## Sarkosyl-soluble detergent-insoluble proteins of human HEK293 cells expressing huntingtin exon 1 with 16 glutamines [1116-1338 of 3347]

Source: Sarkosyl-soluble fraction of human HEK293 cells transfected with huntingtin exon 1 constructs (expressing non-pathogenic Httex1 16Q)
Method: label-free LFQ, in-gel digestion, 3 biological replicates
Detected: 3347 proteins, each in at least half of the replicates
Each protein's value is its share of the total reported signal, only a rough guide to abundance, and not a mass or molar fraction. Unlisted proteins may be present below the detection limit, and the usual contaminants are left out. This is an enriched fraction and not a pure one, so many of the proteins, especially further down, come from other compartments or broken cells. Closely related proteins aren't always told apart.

gene_name	name	abundance (ppm)	found_in	usual_location
EEF1A2	Elongation factor 1-alpha 2	69	3/3	endoplasmic reticulum
TRIR	Telomerase RNA component interacting RNase	68	3/3	
SCOC	Short coiled-coil protein	68	3/3	Golgi and cytoplasm
CDK1	Cyclin-dependent kinase 1	68	3/3	nucleus and cytoplasm
TRMT1L	tRNA (guanine(27)-N(2))-dimethyltransferase	68	3/3	nucleus and nucleolus
MAD1L1	Mitotic spindle assembly checkpoint protein MAD1	68	3/3	nucleus and chromosome
POM121C	Nuclear envelope pore membrane protein POM 121C	68	3/3	nucleus and nuclear pore complex
DPM1	Dolichol-phosphate mannosyltransferase subunit 1	68	3/3	endoplasmic reticulum
SAMD4B	Protein Smaug homolog 2	68	3/3	cytoplasm and nucleus
LYZ	Lysozyme C	67	3/3	secreted
DDX31	ATP-dependent DNA helicase DDX31	67	3/3	nucleus and nucleolus
CHRAC1	Chromatin accessibility complex protein 1	67	3/3	nucleus
YES1	Tyrosine-protein kinase Yes	67	3/3	cell membrane and cytoplasm
BMI1	Polycomb complex protein BMI-1	67	3/3	nucleus and cytoplasm
HMGN5	High mobility group nucleosome-binding domain-containing protein 5	67	3/3	nucleus
KRT18	Keratin, type I cytoskeletal 18	67	3/3	nucleus and cytoplasm
SMC5	Structural maintenance of chromosomes protein 5	66	3/3	nucleus and chromosome
DACH1	Dachshund homolog 1	66	3/3	nucleus
PHB2	Prohibitin-2	66	3/3	mitochondrion and cytoplasm
PAXBP1	PAX3- and PAX7-binding protein 1	66	3/3	nucleus
DECR1	2,4-dienoyl-CoA reductase [(3E)-enoyl-CoA-producing], mitochondrial	66	3/3	mitochondrion
TMEM209	Transmembrane protein 209	66	3/3	membrane and nucleus
CEP63	Centrosomal protein of 63 kDa	66	3/3	cytoplasm and cytoskeleton
INTS1	Integrator complex subunit 1	66	3/3	nucleus
MRPL11	Large ribosomal subunit protein uL11m	65	3/3	mitochondrion
POLR2I	DNA-directed RNA polymerase II subunit RPB9	65	3/3	nucleus and nucleolus
DHX16	Pre-mRNA-splicing factor ATP-dependent RNA helicase DHX16	65	3/3	nucleus and nucleoplasm
RAD23B	UV excision repair protein RAD23 homolog B	65	3/3	nucleus and cytoplasm
MSI2	RNA-binding protein Musashi homolog 2	65	3/3	cytoplasm
ARPC1A	Actin-related protein 2/3 complex subunit 1A	65	3/3	cytoplasm and cytoskeleton
NOP9	Nucleolar protein 9	65	3/3	
EWSR1	RNA-binding protein EWS	65	3/3	nucleus and cytoplasm
PGAM1	Phosphoglycerate mutase 1	65	3/3	
DHX36	ATP-dependent DNA/RNA helicase DHX36	64	3/3	nucleus and cytoplasm
SMC6	Structural maintenance of chromosomes protein 6	64	3/3	nucleus and chromosome
YTHDC2	3'-5' RNA helicase YTHDC2	64	3/3	cytoplasm and perinuclear region
YEATS2	YEATS domain-containing protein 2	63	3/3	nucleus
CAPZB	F-actin-capping protein subunit beta	63	3/3	cytoplasm and cytoskeleton
RSL24D1	Probable ribosome biogenesis protein RLP24	63	3/3	nucleus and nucleolus
NAA10	N-alpha-acetyltransferase 10	63	3/3	cytoplasm and nucleus
KRT8	Keratin, type II cytoskeletal 8	63	3/3	cytoplasm and nucleus
EPB41	Protein 4.1	63	3/3	cytoplasm and cytoskeleton
SNIP1	Smad nuclear-interacting protein 1	62	3/3	nucleus
LARP4B	La-related protein 4B	62	3/3	cytoplasm and cytosol
NUP42	Nucleoporin NUP42	62	3/3	nucleus and nuclear pore complex
DDX41	Probable ATP-dependent RNA helicase DDX41	62	3/3	nucleus and cytoplasm
CEP170	Centrosomal protein of 170 kDa	62	3/3	cytoplasm and cytoskeleton
MIF	Macrophage migration inhibitory factor	62	2/3	secreted and cytoplasm
FRG1	Protein FRG1	62	3/3	nucleus and cajal body
RAVER1	Ribonucleoprotein PTB-binding 1	62	3/3	nucleus and cytoplasm
RAP2C	Ras-related protein Rap-2c	62	3/3	cytoplasm and recycling endosome membrane
RING1	E3 ubiquitin-protein ligase RING1	62	3/3	nucleus
S100A10	Protein S100-A10	62	3/3	
CSNK1E	Casein kinase I isoform epsilon	62	3/3	cytoplasm and nucleus
SRFBP1	Serum response factor-binding protein 1	62	3/3	cytoplasm and perinuclear region
SCAF1	Splicing factor, arginine/serine-rich 19	61	3/3	nucleus
NOM1	Nucleolar MIF4G domain-containing protein 1	61	3/3	nucleus and nucleolus
LYN	Tyrosine-protein kinase Lyn	61	3/3	cell membrane and nucleus
ATP5F1A	ATP synthase F(1) complex subunit alpha, mitochondrial	61	3/3	mitochondrion and cell membrane
NLE1	Notchless protein homolog 1	61	3/3	nucleus and nucleolus
DHX33	ATP-dependent RNA helicase DHX33	61	3/3	nucleus and nucleolus
SMC2	Structural maintenance of chromosomes protein 2	61	3/3	nucleus and cytoplasm
ANXA1	Annexin A1	61	3/3	nucleus and cytoplasm
PHF2	Lysine-specific demethylase PHF2	60	3/3	nucleus and nucleolus
GPKOW	G-patch domain and KOW motifs-containing protein	60	3/3	nucleus
LARP4	La-related protein 4	60	3/3	cytoplasm and stress granule
SETD2	Histone-lysine N-methyltransferase SETD2	60	3/3	nucleus and chromosome
PYM1	Partner of Y14 and mago	60	3/3	cytoplasm and nucleus
WDR1	WD repeat-containing protein 1	60	3/3	cytoplasm and cytoskeleton
MPHOSPH8	M-phase phosphoprotein 8	60	3/3	nucleus and chromosome
TIA1	Cytotoxic granule associated RNA binding protein TIA1	60	3/3	nucleus and cytoplasm
RBM15B	Putative RNA-binding protein 15B	60	3/3	nucleus and nucleoplasm
LSM12	Protein LSM12	59	3/3	cytoplasm
NSMCE1	Non-structural maintenance of chromosomes element 1 homolog	59	3/3	nucleus and chromosome
RDX	Radixin	59	3/3	cell membrane and cytoplasm
CELF1	CUGBP Elav-like family member 1	59	3/3	nucleus and cytoplasm
MDH2	Malate dehydrogenase, mitochondrial	59	3/3	mitochondrion
HSPA9	Stress-70 protein, mitochondrial	59	3/3	mitochondrion and nucleus
ANP32A	Acidic leucine-rich nuclear phosphoprotein 32 family member A	59	3/3	nucleus and cytoplasm
VCP	Transitional endoplasmic reticulum ATPase	59	3/3	cytoplasm and cytosol
KIN	DNA/RNA-binding protein KIN17	59	3/3	nucleus and cytoplasm
SMC4	Structural maintenance of chromosomes protein 4	59	3/3	nucleus and cytoplasm
SRSF11	Serine/arginine-rich splicing factor 11	59	3/3	nucleus
MSI1	RNA-binding protein Musashi homolog 1	58	3/3	cytoplasm and nucleus
HSPB1	Heat shock protein beta-1	58	3/3	cytoplasm and nucleus
AP3S1	AP-3 complex subunit sigma-1	58	3/3	Golgi and cytoplasmic vesicle membrane
MRPS23	Small ribosomal subunit protein mS23	58	3/3	mitochondrion
CETN2	Centrin-2	58	3/3	cytoplasm and cytoskeleton
EXOSC9	Exosome complex component RRP45	58	3/3	cytoplasm and nucleus
AP3D1	AP-3 complex subunit delta-1	58	3/3	cytoplasm and Golgi
CA2	Carbonic anhydrase 2	57	3/3	cytoplasm and cell membrane
RBBP5	Retinoblastoma-binding protein 5	57	3/3	nucleus
MOV10	Helicase MOV-10	57	3/3	cytoplasm and p-body
ATF1	Cyclic AMP-dependent transcription factor ATF-1	57	3/3	nucleus
NOB1	RNA-binding protein NOB1	57	3/3	nucleus
QKI	KH domain-containing RNA-binding protein QKI	57	3/3	nucleus and cytoplasm
NCBP2	Nuclear cap-binding protein subunit 2	56	3/3	nucleus and cytoplasm
ARID2	AT-rich interactive domain-containing protein 2	56	3/3	nucleus
ADD3	Gamma-adducin	56	3/3	cytoplasm and cytoskeleton
CHAF1B	Chromatin assembly factor 1 subunit B	56	3/3	nucleus and cytoplasm
MTF2	Metal-response element-binding transcription factor 2	56	3/3	nucleus
KAT7	Histone acetyltransferase KAT7	56	3/3	nucleus and chromosome
KMT2D	Histone-lysine N-methyltransferase 2D	56	3/3	nucleus
MANF	Mesencephalic astrocyte-derived neurotrophic factor	56	3/3	secreted and endoplasmic reticulum
ISG20L2	Interferon-stimulated 20 kDa exonuclease-like 2	56	3/3	nucleus and nucleolus
FASN	Fatty acid synthase	55	3/3	cytoplasm and melanosome
TFCP2	Alpha-globin transcription factor CP2	55	3/3	nucleus
MGA	MAX gene-associated protein	55	3/3	nucleus
TOX4	TOX high mobility group box family member 4	55	3/3	nucleus and chromosome
LSM14B	Protein LSM14 homolog B	55	3/3	cytoplasm and cytoplasmic ribonucleoprotein granule
GEMIN4	Gem-associated protein 4	55	3/3	cytoplasm and nucleus
ZCCHC8	Zinc finger CCHC domain-containing protein 8	55	3/3	nucleus and nucleoplasm
OGT	UDP-N-acetylglucosamine--peptide N-acetylglucosaminyltransferase 110 kDa subunit	54	3/3	nucleus and cytoplasm
CDH2	Cadherin-2	54	3/3	cell membrane and sarcolemma
GATAD2A	Transcriptional repressor p66-alpha	54	3/3	nucleus and chromosome
BTF3L4	Transcription factor BTF3 homolog 4	54	3/3	
PGK1	Phosphoglycerate kinase 1	54	3/3	cytoplasm and cytosol
SFSWAP	Splicing factor, suppressor of white-apricot homolog	54	3/3	nucleus
RAB1B	Ras-related protein Rab-1B	54	3/3	cytoplasm and membrane
RAB35	Ras-related protein Rab-35	54	3/3	cell membrane and membrane
SENP3	Sentrin-specific protease 3	53	3/3	nucleus and nucleolus
ATP6V1A	V-type proton ATPase catalytic subunit A	53	3/3	cytoplasm and cytosol
GTF3C2	General transcription factor 3C polypeptide 2	53	3/3	nucleus
BACC1	BPTF-associated chromatin complex component 1	53	3/3	nucleus
BRI3BP	BRI3-binding protein	53	3/3	mitochondrion
GEMIN5	Gem-associated protein 5	53	3/3	nucleus and nucleoplasm
VPS72	Vacuolar protein sorting-associated protein 72 homolog	53	3/3	nucleus
SATB2	DNA-binding protein SATB2	53	3/3	nucleus
ARG1	Arginase-1	52	3/3	cytoplasm and cytoplasmic granule
PTGES3	Prostaglandin E synthase 3	52	3/3	cytoplasm
EHMT2	Histone-lysine N-methyltransferase EHMT2	52	3/3	nucleus and chromosome
HADHB	Trifunctional enzyme subunit beta, mitochondrial	52	3/3	mitochondrion and endoplasmic reticulum
KIF20A	Kinesin-like protein KIF20A	52	3/3	Golgi and cytoplasm
NSMCE2	E3 SUMO-protein ligase NSE2	52	3/3	nucleus and chromosome
SRP68	Signal recognition particle subunit SRP68	52	3/3	cytoplasm and nucleus
BOD1L1	Biorientation of chromosomes in cell division protein 1-like 1	52	3/3	chromosome
ATP6V1G1	V-type proton ATPase subunit G 1	52	3/3	apical cell membrane
SEC61A1	Protein transport protein Sec61 subunit alpha isoform 1	51	3/3	endoplasmic reticulum
TERF2	Telomeric repeat-binding factor 2	51	3/3	nucleus and chromosome
ATP6V1E1	V-type proton ATPase subunit E 1	51	3/3	apical cell membrane and cytoplasmic vesicle
ASF1A	Histone chaperone ASF1A	51	3/3	nucleus and chromosome
CTDSPL2	CTD small phosphatase-like protein 2	51	3/3	
CPNE2	Copine-2	51	3/3	cytoplasm and nucleus
TUBG1/TUBG2	Tubulin gamma-1 chain	51	3/3	cytoplasm and cytoskeleton
NEFL	Neurofilament light polypeptide	51	3/3	cell projection and axon
VAPB	Vesicle-associated membrane protein-associated protein B/C	50	3/3	endoplasmic reticulum
DR1	Protein Dr1	50	3/3	nucleus
ATP5MK	ATP synthase F(0) complex subunit k, mitochondrial	50	3/3	mitochondrion
NUFIP2	FMR1-interacting protein NUFIP2	50	3/3	nucleus and cytoplasm
CENPH	Centromere protein H	50	3/3	nucleus and chromosome
BLM	RecQ-like DNA helicase BLM	50	3/3	nucleus
MEN1	Menin	50	3/3	nucleus
MAD2L1	Mitotic spindle assembly checkpoint protein MAD2A	49	3/3	nucleus and chromosome
ZNF740	Zinc finger protein 740	49	3/3	nucleus
ACTR6	Actin-related protein 6	49	3/3	cytoplasm and cytoskeleton
HYPK	Huntingtin-interacting protein K	49	3/3	nucleus and cytoplasm
TFAP4	Transcription factor AP-4	49	3/3	nucleus
PUM1	Pumilio homolog 1	49	3/3	cytoplasm and p-body
LUC7L	Putative RNA-binding protein Luc7-like 1	49	3/3	
TMEM214	Transmembrane protein 214	49	3/3	endoplasmic reticulum
TCEA1	Transcription elongation factor A protein 1	49	3/3	nucleus
PNKP	Bifunctional polynucleotide phosphatase/kinase	49	3/3	nucleus and chromosome
AGL	Glycogen debranching enzyme	49	3/3	cytoplasm
SRP72	Signal recognition particle subunit SRP72	49	3/3	cytoplasm and endoplasmic reticulum
BEND3	BEN domain-containing protein 3	49	3/3	nucleus and nucleolus
TBP/TBPL2	TATA-box-binding protein	49	3/3	nucleus
PKP1	Plakophilin-1	49	2/3	cell junction and desmosome
MAU2	MAU2 chromatid cohesion factor homolog	48	3/3	nucleus and nucleoplasm
NUSAP1	Nucleolar and spindle-associated protein 1	48	3/3	cytoplasm and nucleus
HS2ST1	Heparan sulfate 2-O-sulfotransferase 1	48	3/3	Golgi
KHDRBS3	KH domain-containing, RNA-binding, signal transduction-associated protein 3	48	3/3	nucleus
WDR89	WD repeat-containing protein 89	48	3/3	
DPF2	Zinc finger protein ubi-d4	48	3/3	nucleus and cytoplasm
COX6C	Cytochrome c oxidase subunit 6C	48	3/3	mitochondrion
AKAP17A	A-kinase anchor protein 17A	48	3/3	nucleus
ORC5	Origin recognition complex subunit 5	48	3/3	nucleus and chromosome
RBMXL1	RNA binding motif protein, X-linked-like-1	48	3/3	nucleus
ZNF512B	Zinc finger protein 512B	48	3/3	nucleus
PCNP	PEST proteolytic signal-containing nuclear protein	48	3/3	nucleus
RPP40	Ribonuclease P protein subunit p40	48	3/3	nucleus and nucleolus
DDX20	Probable ATP-dependent RNA helicase DDX20	48	3/3	cytoplasm and nucleus
SPTY2D1	Protein SPT2 homolog	48	3/3	nucleus and nucleolus
SRPRB	Signal recognition particle receptor subunit beta	47	3/3	endoplasmic reticulum
HDGFL3	Hepatoma-derived growth factor-related protein 3	47	3/3	nucleus
PI4KA	Phosphatidylinositol 4-kinase alpha	47	3/3	cytoplasm and cell membrane
STAU2	Double-stranded RNA-binding protein Staufen homolog 2	47	3/3	cytoplasm and nucleus
SRSF12	Serine/arginine-rich splicing factor 12	47	3/3	nucleus
CSTB	Cystatin-B	47	3/3	cytoplasm and nucleus
SGF29	SAGA-associated factor 29	47	3/3	nucleus
PCGF1	Polycomb group RING finger protein 1	47	3/3	nucleus
LAMTOR4	Ragulator complex protein LAMTOR4	47	3/3	lysosome
TMCO1	Calcium load-activated calcium channel	47	3/3	endoplasmic reticulum and Golgi
ZCCHC3	Zinc finger CCHC domain-containing protein 3	47	3/3	cytoplasm
CCNB1	G2/mitotic-specific cyclin-B1	47	3/3	cytoplasm and nucleus
TECR	Very-long-chain enoyl-CoA reductase	47	3/3	endoplasmic reticulum
AZGP1	Zinc-alpha-2-glycoprotein	47	3/3	secreted
CTTN	Src substrate cortactin	47	3/3	cytoplasm and cytoskeleton
MAP7D3	MAP7 domain-containing protein 3	47	3/3	cytoplasm and cytoskeleton
RNPS1	RNA-binding protein with serine-rich domain 1	47	3/3	nucleus and cytoplasm
LSM14A	Protein LSM14 homolog A	47	3/3	cytoplasm and p-body
ANP32B	Acidic leucine-rich nuclear phosphoprotein 32 family member B	46	3/3	nucleus and cytoplasm
NOSIP	Nitric oxide synthase-interacting protein	46	3/3	cytoplasm and nucleus
TCF20	Transcription factor 20	46	3/3	nucleus
TRMT6	tRNA (adenine(58)-N(1))-methyltransferase non-catalytic subunit TRM6	46	3/3	nucleus
PSMA7	Proteasome subunit alpha type-7	46	3/3	cytoplasm and nucleus
TMOD3	Tropomodulin-3	46	3/3	cytoplasm and cytoskeleton
RBMX2	RNA-binding motif protein, X-linked 2	46	3/3	nucleus
POLR1D	DNA-directed RNA polymerases I and III subunit RPAC2	46	3/3	nucleus and nucleolus
RPP25L	Ribonuclease P protein subunit p25-like protein	45	3/3	nucleus
CHD3	Chromodomain-helicase-DNA-binding protein 3	45	3/3	nucleus and pml body
GLE1	mRNA export factor GLE1	45	3/3	nucleus and cytoplasm
CRTAP	Cartilage-associated protein	45	3/3	secreted and extracellular space
PIN1	Peptidyl-prolyl cis-trans isomerase NIMA-interacting 1	45	3/3	nucleus and cytoplasm
DPY30	Protein dpy-30 homolog	45	3/3	nucleus and Golgi
CCDC47	PAT complex subunit CCDC47	45	3/3	endoplasmic reticulum and rough endoplasmic reticulum membrane
PCNT	Pericentrin	45	3/3	cytoplasm and cytoskeleton
HMGN4	High mobility group nucleosome-binding domain-containing protein 4	45	3/3	nucleus
MTHFD2	Bifunctional methylenetetrahydrofolate dehydrogenase/cyclohydrolase, mitochondrial	45	3/3	mitochondrion
ASH2L	Set1/Ash2 histone methyltransferase complex subunit ASH2	45	3/3	nucleus
MRPS26	Small ribosomal subunit protein mS26	45	3/3	mitochondrion
SLC25A3	Solute carrier family 25 member 3	45	3/3	mitochondrion
CHCHD6	MICOS complex subunit MIC25	45	3/3	mitochondrion
OLA1	Obg-like ATPase 1	44	3/3	cytoplasm and nucleus